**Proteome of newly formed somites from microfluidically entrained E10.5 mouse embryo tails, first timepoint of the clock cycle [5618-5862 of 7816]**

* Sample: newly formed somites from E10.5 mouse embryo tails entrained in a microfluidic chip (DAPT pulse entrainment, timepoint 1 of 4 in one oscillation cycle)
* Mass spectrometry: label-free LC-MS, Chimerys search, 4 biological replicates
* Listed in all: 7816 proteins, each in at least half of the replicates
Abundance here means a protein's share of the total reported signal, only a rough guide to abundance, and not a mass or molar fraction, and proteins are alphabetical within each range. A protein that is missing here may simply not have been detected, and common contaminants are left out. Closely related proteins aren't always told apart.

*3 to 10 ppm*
* 0610009B22Rik, MCG6979, isoform CRA_a [Q8R3W2]
* Aamdc, Mth938 domain-containing protein [D3YZD8]
* Abhd11, sn-1-specific diacylglycerol lipase ABHD11 [Q8K4F5]
* Acot8, Acyl-CoA thioesterase 8, isoform CRA_c [Q3U965]
* Actr5, Actin-related protein 5 [A0A0A0MQ89]
* Adamts9, A disintegrin-like and metallopeptidase (reprolysin type) with thrombospondin type 1 motif, 9 [E9PUN6]
* Adnp2, Activity-dependent neuroprotector homeobox protein 2 [Q8CHC8]
* Agfg2, Arf-GAP domain and FG repeat-containing protein 2 [Q3U2K8]
* AK157302, CDNA sequence AK157302 [I3ITR1]
* Ankrd49, Ankyrin repeat domain-containing protein 49 [Q8VE42]
* Anxa1, Annexin [B7STB7]
* Aptx, Aptx protein [Q6IR21]
* Arhgap31, CDC42 GTPase-activating protein [B2RSI0]
* Arhgap32, Rho GTPase-activating protein 32 [Q811P8]
* Arl2bp, ADP-ribosylation factor-like protein 2-binding protein [Q9D385]
* Arl5b, ADP-ribosylation factor-like 5B [Q6NXZ5]
* Arl6ip4, ADP-ribosylation factor-like protein 6-interacting protein 4 [Q9JM93]
* Arl6ip6, ADP-ribosylation factor-like 6 interacting protein 6 [B2RXU3]
* Arl8a, ADP-ribosylation factor-like protein 8A [Q8VEH3]
* Armh3, Armadillo-like helical domain-containing protein 3 [Q6PD19]
* Arsb, Arylsulfatase B [A0A0R4J138]
* Atp6v0a2, V-type proton ATPase 116 kDa subunit a 2 [P15920]
* Bcl7c, B-cell CLL/lymphoma 7 protein family member C [A0A0U1RNX8]
* Bet1, BET1 homolog [O35623]
* Birc2, Baculoviral IAP repeat-containing protein 2 [Q62210]
* Bloc1s1, Biogenesis of lysosome-related organelles complex 1 subunit 1 [O55102]
* Brpf3, Bromodomain and PHD finger-containing protein 3 [B2KF05]
* Btbd2, BTB (POZ) domain-containing 2 [E9PUS2]
* Btg1, Protein BTG1 [P62325]
* Calb2, Calretinin [Q08331]
* Camlg, Guided entry of tail-anchored proteins factor CAMLG [P49070]
* Capn6, Calpain-6 [O35646]
* Casp9, Casp9 protein [Q4FJK5]
* Ccnl2, Cyclin-L2 [Q9JJA7]
* Cd93, Complement component C1q receptor [O89103]
* Cdc42bpg, Serine/threonine-protein kinase MRCK gamma [Q80UW5]
* Cdx2, Homeobox protein CDX-2 [P43241]
* Cep57, Centrosomal protein of 57 kDa [Q8CEE0]
* Chchd2, Coiled-coil-helix-coiled-coil-helix domain-containing protein 2 [Q9D1L0]
* Chd6, Chromodomain-helicase-DNA-binding protein 6 [A3KFM7]
* Chmp1b2, Charged multivesicular body protein 1B2 [Q9CQD4]
* Cmc1, Putative uncharacterized protein [Q9CVE7]
* Cmip, C-Maf-inducing protein [Q9D486]
* Cnep1r1, Nuclear envelope phosphatase-regulatory subunit 1 [Q3UJ81]
* Cnksr3, Connector enhancer of kinase suppressor of ras 3 [Q8BMA3]
* Col3a1, MKIAA4231 protein [Q5DTG2]
* Cpxm1, Probable carboxypeptidase X1 [Q9Z100]
* Ctdnep1, CTD nuclear envelope phosphatase 1 [Q3TP92]
* Ctsf, Cathepsin F [Q9ES93]
* Dcaf17, DDB1- and CUL4-associated factor 17 [Q3TUL7]
* Dennd11, DENN domain-containing protein 11 [Q3UHG7]
* Desi1, Desumoylating isopeptidase 1 [Q9CQT7]
* Dhcr7, 7-dehydrocholesterol reductase [A0A140LIT2]
* Dmxl2, DmX-like protein 2 [B0V2P5]
* Dpy19l1, Protein C-mannosyl-transferase DPY19L1 [A6X919]
* Dsc2, Desmocollin-2 [P55292]
* Dtd2, D-aminoacyl-tRNA deacylase 2 [Q8BHA3]
* Dtx2, Probable E3 ubiquitin-protein ligase DTX2 [Q8R3P2]
* Dysf, Dysferlin [A0A0N4SV63]
* Ece1, Endothelin-converting enzyme 1 [Q4PZA2]
* Eif4ebp1, Eukaryotic translation initiation factor 4E-binding protein 1 [Q60876]
* Ercc2, General transcription and DNA repair factor IIH helicase subunit XPD [O08811]
* Ext2, Putative uncharacterized protein [Q3UDB5]
* Fabp3-ps1, Uncharacterized protein [A0A140T8V1]
* Fahd1, Oxaloacetate tautomerase FAHD1, mitochondrial [Q8R0F8]
* Fam117b, Protein FAM117B [Q3U3E2]
* Fam172a, 1110033M05Rik protein [Q6PFX1]
* Fam20b, Glycosaminoglycan xylosylkinase [Q8VCS3]
* Fam3c, Fam3c protein [Q6NSU0]
* Fbh1, Putative uncharacterized protein [Q3UGP2]
* Fbrs, Probable fibrosin-1 [A0A1N9PTV1]
* Fbxo11, F-box only protein 11 [Q7TPD1]
* Fgg, Fibrinogen gamma chain [Q3UER8]
* Flywch1, FLYWCH-type zinc finger-containing protein 1 [Q8CI03]
* Frmd6, FERM domain-containing protein 6 [Q8C0V9]
* Fxyd6, FXYD domain-containing ion transport regulator 6 [Q9D164]
* gag-pro-pol, Gag-pro-pol polyprotein [G4V4Z1]
* Gbp7, Guanylate-binding protein 7 [Q91Z40]
* Glrx, Glutaredoxin, isoform CRA_a [Q3U6L3]
* Glt8d1, Glycosyltransferase 8 domain-containing protein 1 [Q6NSU3]
* Gltp, Putative uncharacterized protein [Q3U011]
* Golt1b, Vesicle transport protein GOT1B [Q9CR60]
* Gpat4, Glycerol-3-phosphate acyltransferase 4 [Q8K2C8]
* Gpatch11, G patch domain-containing protein 11 [A0A0R4J215]
* Gpbp1, Vasculin [Q6NXH3]
* Gpc2, Glypican-2 [Q8BKV1]
* Guf1, Translation factor Guf1, mitochondrial [Q8C3X4]
* H2-D1, H-2 class I histocompatibility antigen, D-B alpha chain [P01899]
* H3-5, Histone H3.3C [P02301]
* H6pd, GDH/6PGL endoplasmic bifunctional protein [A2A7A7]
* Hectd4, HECT domain E3 ubiquitin protein ligase 4 [E9Q2E4]
* Hic2, Hypermethylated in cancer 2 protein [Q9JLZ6]
* Hnf1b, Hepatocyte nuclear factor 1-beta [P27889]
* Hoxa13, Homeobox protein Hox-A13 [Q62424]
* Hoxb13, Homeobox protein Hox-B13 [P70321]
* Hus1, Checkpoint protein HUS1 [Q8BQY8]
* Hyal2, Hyaluronidase [Q3UZE4]
* Hycc1, Hyccin [Q6P9N1]
* Iap, IgE-binding protein [P03975]
* Ibtk, Inhibitor of Bruton tyrosine kinase [Q6ZPR6]
* Ifi30, Gamma-interferon-inducible lysosomal thiol reductase [Q9ESY9]
* Ift88, Intraflagellar transport 88 homolog (Chlamydomonas) [G3X9Z7]
* Ing5, Inhibitor of growth protein 5 [Q9D8Y8]
* Irf6, Interferon regulatory factor 6 [P97431]
* Kansl1, KAT8 regulatory NSL complex subunit 1 [Q80TG1]
* Kdm6b, Lysine-specific demethylase 6B [Q5NCY0]
* Kdsr, 3-ketodihydrosphingosine reductase [Q6GV12]
* Laptm4a, Lysosomal-associated transmembrane protein 4A [E9QLR3]
* Lats1, Serine/threonine-protein kinase LATS1 [Q8BYR2]
* Lifr, Leukemia inhibitory factor receptor [P42703]
* Lig4, DNA ligase 4 [Q8BTF7]
* Lmo2, Rhombotin-2 [A2BHP3]
* Lrba, Lipopolysaccharide-responsive and beige-like anchor protein [E9Q3Y4]
* Lrch4, Leucine-rich repeat and calponin homology domain-containing protein 4 [Q921G6]
* Lrrc42, Leucine-rich repeat-containing protein 42 [Q8R2U7]
* Lrrn1, Leucine-rich repeat neuronal protein 1 [Q61809]
* Mad2l1bp, MAD2L1-binding protein [Q9DCX1]
* Man1b1, Endoplasmic reticulum mannosyl-oligosaccharide 1,2-alpha-mannosidase [A2AJ15]
* Map3k11, Mitogen-activated protein kinase kinase kinase 11 [Q80XI6]
* Mapre3, Microtubule-associated protein RP/EB family member 3 [D3Z6G3]
* Mast4, Microtubule-associated serine/threonine-protein kinase 4 [Q811L6]
* Me1, NADP-dependent malic enzyme [P06801]
* Med18, Mediator of RNA polymerase II transcription subunit 18 [Q9CZ82]
* Megf6, Multiple epidermal growth factor-like domains protein 6 [A0A0A0MQ83]
* Mgat5, Mannoside acetylglucosaminyltransferase 5 [Q059T5]
* Mgst1, Microsomal glutathione S-transferase 1 [E9QJW0]
* Micu2, Calcium uptake protein 2, mitochondrial [Q8CD10]
* Mideas, ELM2 and Myb/SANT-like domain-containing 1 [E9Q2I4]
* Mien1, Migration and invasion enhancer 1 [Q9CQ86]
* Mis18bp1, Mis18-binding protein 1 [Q80WQ8]
* Mocs2, Molybdopterin synthase sulfur carrier subunit [F6ZGI7]
* Moxd1, DBH-like monooxygenase protein 1 [Q9CXI3]
* Msmo1, Methylsterol monooxygenase 1 [Q9CRA4]
* Mtmr14, Phosphatidylinositol-3,5-bisphosphate 3-phosphatase MTMR14 [Q8VEL2]
* Mtmr7, Phosphatidylinositol-3-phosphate phosphatase MTMR7 [Q9Z2C9]
* Mtrfr, Mitochondrial translation release factor in rescue [Q80VP5]
* Mylk, Myosin light chain kinase, smooth muscle [B1B1A8]
* Mzt2, Mitotic-spindle organizing protein 2 [Q9CQ25]
* Naa38, N-alpha-acetyltransferase 38, NatC auxiliary subunit [Q9D2U5]
* ND1, NADH-ubiquinone oxidoreductase chain 1 [A0A075DCA9]
* Ndn, Necdin [P25233]
* Nek1, Nek1 protein [B2RXX0]
* Nek3, Serine/threonine-protein kinase Nek3 [Q9R0A5]
* Nhlrc3, NHL repeat-containing protein 3 [Q8CCH2]
* Nhsl1, NHS-like protein 1 [A0A140LIZ7]
* Nova2, RNA-binding protein Nova-2 [A0A1W2P872]
* Nrde2, Nuclear exosome regulator NRDE2 [Q80XC6]
* Nubpl, Iron-sulfur cluster transfer protein NUBPL [Q9CWD8]
* Otub2, Ubiquitin thioesterase [D3Z0Y8]
* Paip2, Putative uncharacterized protein [Q3TJ84]
* Pak3, PAK3cb protein [B1GX81]
* Pank1, Pantothenate kinase 1 [Q8K4K6]
* Pcnx3, Pecanex-like protein 3 [Q8VI59]
* Pcsk9, Proprotein convertase subtilisin/kexin type 9 [Q80W65]
* Pdpr, Pyruvate dehydrogenase phosphatase regulatory subunit, mitochondrial [Q7TSQ8]
* Pdzd11, PDZ domain-containing protein 11 [Q9CZG9]
* Pgap1, GPI inositol-deacylase [Q3UUQ7]
* Phf12, PHD finger protein 12, isoform CRA_a [Q3U2C9]
* Piezo1, Piezo-type mechanosensitive ion channel component [F7AC58]
* Pigu, Phosphatidylinositol glycan anchor biosynthesis class U protein [Q3TAA8]
* Pla2g15, Lysosomal phospholipase A and acyltransferase [Q8VEB4]
* Pla2g4a, Cytosolic phospholipase A2 [P47713]
* Plek, Putative uncharacterized protein [Q8C6F4]
* Pm20d1, N-fatty-acyl-amino acid synthase/hydrolase PM20D1 [Q8C165]
* Pnkd, MCG114807, isoform CRA_c [A0A0R4J1J1]
* Pnpla6, Patatin-like phospholipase domain-containing protein 6 [Q3TRM4]
* Polr3h, Putative uncharacterized protein [Q3U7U0]
* Pomgnt2, Protein O-linked-mannose beta-1,4-N-acetylglucosaminyltransferase 2 [Q8BW41]
* Pros1, Vitamin K-dependent protein S [Q08761]
* Prrx2, Paired mesoderm homeobox protein 2 [A2APZ7]
* Psd3, PH and SEC7 domain-containing protein 3 [Q2PFD7]
* Ptges2, Prostaglandin E synthase 2 [Q8BWM0]
* Ptgr2, Prostaglandin reductase 2 [Q8VDQ1]
* Rabl3, Rab-like protein 3 [Q9D4V7]
* Rapgef2, Rap guanine nucleotide exchange factor 2 [A0A0A6YWG7]
* Rasa2, Putative uncharacterized protein [Q3U405]
* Rcc1l, RCC1-like G exchanging factor-like protein [Q548B0]
* Rdh14, Retinol dehydrogenase 14 [Q9ERI6]
* Relch, RIKEN cDNA 2310035C23 gene [E9QM90]
* Rimoc1, RAB7A-interacting MON1-CCZ1 complex subunit 1 [Q8BR90]
* Ring1, Ring finger protein 1 [A0A068BFS4]
* Robo1, Roundabout homolog 1 [G5E843]
* Rps6kb2, Ribosomal protein S6 kinase beta-2 [Q9Z1M4]
* Sapcd2, Suppressor APC domain-containing protein 2 [Q9D818]
* Secisbp2, Selenocysteine insertion sequence-binding protein 2 [Q3U1C4]
* Sephs2, Selenide, water dikinase 2 [P97364]
* Serinc1, Axotomy induced glycoprotein 2 [A9CLV6]
* Setd6, N-lysine methyltransferase SETD6 [Q9CWY3]
* Sfrp2, Putative uncharacterized protein [Q3UI35]
* Sh3d19, SH3 domain-containing protein 19 [Q91X43]
* Siva1, Apoptosis regulatory protein Siva [O54926]
* Six1, Putative uncharacterized protein [Q3V2C3]
* Slc25a25, Mitochondrial adenyl nucleotide antiporter SLC25A25 [A2ASZ8]
* Slc30a9, Proton-coupled zinc antiporter SLC30A9, mitochondrial [Q5IRJ6]
* Slc7a6, Y+L amino acid transporter 2 [Q8BGK6]
* Smug1, Single-strand selective monofunctional uracil DNA glycosylase [Q6P5C5]
* Snap29, Synaptosomal-associated protein 29 [Q9ERB0]
* Snx24, Sorting nexin-24 [Q9CRB0]
* Sorbs1, C-Cbl associated protein [A0A1L7NR63]
* Sowahc, Ankyrin repeat domain-containing protein SOWAHC [Q8C0J6]
* Sox9, MKIAA4243 protein [Q571J2]
* Sp2, Putative uncharacterized protein [Q3UTN3]
* Spata13, Spermatogenesis-associated protein 13 [E9Q3I3]
* Sppl2a, Signal peptide peptidase-like 2A [Q9JJF9]
* Stom, Stomatin [P54116]
* Ston1, Stonin-1 [Q8CDJ8]
* Stra6, Stimulated by retinoic acid gene 6 protein [A0A0R4J115]
* Tab2, TGF-beta-activated kinase 1 and MAP3K7-binding protein 2 [Q99K90]
* Tatdn2, MKIAA0218 protein [Q571H2]
* Tbc1d25, TBC1 domain family member 25 [A1A5B6]
* Tceal9, Transcription elongation factor A protein-like 9 [Q9DD24]
* Tfe3, Transcription factor E3 [A2AEW1]
* Timm22, Mitochondrial import inner membrane translocase subunit Tim22 [Q9CQ85]
* Tmed5, Transmembrane emp24 protein transport domain containing 5 [A2RS96]
* Tmem106b, Transmembrane protein 106B [Q80X71]
* Tmem109, Voltage-gated monoatomic cation channel TMEM109 [Q3UBX0]
* Tmem120a, Transmembrane protein 120A [Q8C1E7]
* Tmem131, Transmembrane protein 131 [O70472]
* Tmem230, Transmembrane protein 230 [Q8CIB6]
* Tmem70, Transmembrane protein 70, mitochondrial [A0A0R4J272]
* Tnfrsf19, Tumor necrosis factor receptor superfamily member 19 [Q9JLL3]
* Tor1a, Putative uncharacterized protein [Q3TV62]
* Tpgs1, Gene trap ROSA b-geo 22 [B2RRP1]
* Trappc6b, Trafficking protein particle complex subunit 6B [Q9D289]
* Trim35, Tripartite motif-containing 35 [A0A0R4J031]
* Tsen54, tRNA-splicing endonuclease subunit Sen54 [Q8C2A2]
* Tst, Thiosulfate sulfurtransferase [P52196]
* Ttc28, Tetratricopeptide repeat protein 28 [Q80XJ3]
* Tubal3, Tubulin alpha chain-like 3 [Q3UX10]
* Tyw1, S-adenosyl-L-methionine-dependent tRNA 4-demethylwyosine synthase TYW1 [Q8BJM7]
* Ube2g2, Putative uncharacterized protein [Q3UWG7]
* Ubl3, Ubiquitin-like protein [Q3UYL1]
* Ubxn2b, UBX domain-containing protein 2B [Q0KL01]
* Uckl1, Uridine-cytidine kinase-like 1 [Q91YL3]
* Uprt, Uracil phosphoribosyltransferase homolog [B1AVZ0]
* Vars2, Valine--tRNA ligase, mitochondrial [Q3U2A8]
* Yipf4, Protein YIPF4 [Q8C407]
* Zbtb16, Zinc finger and BTB domain containing 16 [Q3UQ17]
* Zeb1, Zinc finger E-box binding homeobox 1 [A4QPD1]
* Zfand3, AN1-type zinc finger protein 3 [Q497H0]
* Zfp36l2, mRNA decay activator protein ZFP36L2 [P23949]
* Zfp383, Zinc finger protein 383 [A0A087WRR7]
* Zfp442, Zinc finger protein 442 [A2AQA0]
* Zfp512b, MCG140111, isoform CRA_b [Q6ZPW1]
* Zfp57, Zinc finger protein 57 [Q8C6P8]